**Protein MEH1 (MEH1) in Saccharomyces cerevisiae**

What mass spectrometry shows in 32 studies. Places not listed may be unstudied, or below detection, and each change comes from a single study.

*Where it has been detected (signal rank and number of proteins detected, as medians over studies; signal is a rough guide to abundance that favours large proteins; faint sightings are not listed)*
  colonies — no. 1400 of 2500 (1 study)
  cultured cells — no. 2100 of 3800 (22 studies, middle half 1800 to 2500)

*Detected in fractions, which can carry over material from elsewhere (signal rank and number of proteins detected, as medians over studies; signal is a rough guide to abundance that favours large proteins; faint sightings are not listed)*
  cultured cells, vacuolar membrane — no. 540 of 2600 (1 study)
  cultured cells, vacuoles — no. 560 of 2000 (2 studies, 510 to 610)
  cultured cells, 6,000 g pellet — no. 860 of 4000 (1 study)
  cultured cells, mitochondria — no. 1100 of 4100 (1 study)

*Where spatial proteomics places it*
  vacuole — yeast cells

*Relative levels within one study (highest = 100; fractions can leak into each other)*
  fractions of cultured cells: carbonate-washed membranes 100, ER membranes, Rtn1 immunoisolation 48, crude membranes 39, whole 20
  fractions of cultured cells: 6,000 g pellet 100, 3,000 g pellet 54, 1,000 g pellet 36, 12,000 g pellet 35, down to 24,000 g pellet 6

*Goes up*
  whole cells of Saccharomyces cerevisiae strain BY4741; oleate vs glucose as carbon source: 1.6x (n=4)

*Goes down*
  wild-type Saccharomyces cerevisiae cells grown in SCD medium; tunicamycin (4 h) vs untreated: 1.7x (n=4)
  Saccharomyces cerevisiae W303-derived yeast cells; pho81 deletion vs wild type, both under phosphate starvation: 1.8x (n=3)
  Saccharomyces cerevisiae W303-derived yeast cells; atg13 pho81 double deletion vs wild type, both under phosphate starvation: 2.1x (n=3)

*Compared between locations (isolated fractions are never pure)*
  Saccharomyces cerevisiae cells expressing Elo3 bait grown in SCD complete medium; Elo3-isolated ER membranes vs whole cell lysate: 2.2x higher (n=3)
  Saccharomyces cerevisiae cells expressing Rtn1 bait grown in SCD complete medium; Rtn1-isolated ER membranes vs whole cell lysate: 2.4x higher (n=3)

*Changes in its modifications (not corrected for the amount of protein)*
  S117 phosphorylation (Q02205): Saccharomyces cerevisiae wild-type cells grown in synthetic dextrose complete medium; nitrogen starvation vs exponential growth, wild type: 2.1x lower (n=6)
  S117 phosphorylation (Q02205): Saccharomyces cerevisiae BY4741 cells; starvation vs exponential growth: 7.2x lower (n=2)
  S120 phosphorylation (Q02205): Saccharomyces cerevisiae wild-type cells grown in synthetic dextrose complete medium; nitrogen starvation vs exponential growth, wild type: 5.3x lower (n=6)
  S120 phosphorylation (Q02205): Saccharomyces cerevisiae BY4741 cells; starvation vs exponential growth: 5x lower (n=2)
  S123 phosphorylation (Q02205): Saccharomyces cerevisiae BY4741 cells; starvation vs exponential growth: 5.9x higher (n=2)
  S126 phosphorylation (Q02205): Saccharomyces cerevisiae BY4741 cells; starvation vs exponential growth: 5.7x lower (n=2)
  T140 phosphorylation (Q02205): Saccharomyces cerevisiae wild-type cells grown in synthetic dextrose complete medium; nitrogen starvation vs exponential growth, wild type: 1.6x lower (n=6)